## CELE_Y48G8AL.5 – tRNA (cytosine(34)-C(5))-methyltransferase in Caenorhabditis elegans [Q9BL15]

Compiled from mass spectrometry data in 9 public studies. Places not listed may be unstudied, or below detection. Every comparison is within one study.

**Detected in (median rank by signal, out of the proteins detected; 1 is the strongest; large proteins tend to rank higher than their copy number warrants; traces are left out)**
- young adult [#430 of 3200 (2 studies, 270 to 590)]
- whole organism [#600 of 4100 (2 studies, 570 to 630)]
- larva [#700 of 3300 (1 study)]
- whole body [#1000 of 4900 (4 studies, 340 to 1500)]
- dauer larva [#860 of 3100 (1 study)]

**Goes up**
- ncl-1 RNAi vs control RNAi at adult day 6 — whole adult Caenorhabditis elegans worms fed E. coli HT115 — 1.7× (n=5)
- ncl-1 RNAi vs control RNAi at adult day 12 — whole adult Caenorhabditis elegans worms fed E. coli HT115 — 1.7× (n=5)

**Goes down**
- daf-2(e1370) vs wild type, both at day 15 of adulthood — whole adult C. elegans worms — 2.1× (n=4)
- adult day 12 vs adult day 2, both control RNAi — whole adult Caenorhabditis elegans worms fed E. coli HT115 — 1.6× (n=5)